## Sedoheptulose 1-phosphate

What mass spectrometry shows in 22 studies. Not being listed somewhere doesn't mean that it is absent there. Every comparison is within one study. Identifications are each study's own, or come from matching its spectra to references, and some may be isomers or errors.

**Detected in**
* red blood cells (Homo sapiens) | 2 studies
* blood plasma (Homo sapiens) | 2 studies
* A375 cells (Homo sapiens) | 2 studies
* spleen (Mus musculus) | 2 studies
* blood serum (Mus musculus) | 2 studies
* cultured cells (Escherichia coli) | 1 study
* NCI/ADR-RES cells (Homo sapiens) | 1 study
* induced neurons (Homo sapiens) | 1 study
* MDA-MB-453 cells (Homo sapiens) | 1 study
* blood (Homo sapiens) | 1 study
* A375-VR cells (Homo sapiens) | 1 study
* lung (Mus musculus) | 1 study
* macrophages (Mus musculus) | 1 study
* macrophages (Mus musculus with Homo sapiens) | 1 study
* peritoneal macrophages (Mus musculus) | 1 study
* peritoneal macrophages (Mus musculus with Homo sapiens) | 1 study
* feces (Mus musculus) | 1 study
* colon (Mus musculus) | 1 study
* kidney (Mus musculus) | 1 study
* CD8 CAR-T cells (Mus musculus) | 1 study
* liver (Mus musculus) | 1 study
* bone marrow-derived macrophages (Mus musculus) | 1 study
* bone marrow-derived macrophages (Mus musculus with Escherichia coli) | 1 study
* blood plasma (Mus musculus) | 1 study
* feces (microbial community with Mus musculus) | 1 study

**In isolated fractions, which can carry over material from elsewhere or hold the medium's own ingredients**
* induced neural stem cells, culture medium (Homo sapiens) | 1 study

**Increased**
* human A375 melanoma cells | vemurafenib-resistant vs parental | 2.1× (n=4)
* bone marrow-derived macrophages from WT mice | heat-killed E. coli (18 h) vs untreated | 2.4× (n=6)
* bone marrow-derived macrophages from mice | killed Citrobacter rodentium (4 h) vs untreated | 7.3× (n=4)

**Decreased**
* human A375 melanoma cells | ranolazine vs no ranolazine in vemurafenib-resistant cells | 2.2× (n=4)
* stool of mice | 11 Gy irradiation vs not irradiated, both after saline infusion | 37× (n=4)
* stool of mice | 7 Gy irradiation vs not irradiated, both after iron dextran infusion | 5.1× (n=5)
* conditioned culture medium of human directly induced neural stem cells derived from fibroblasts | progressive multiple sclerosis vs age-matched control | 14× (n=3)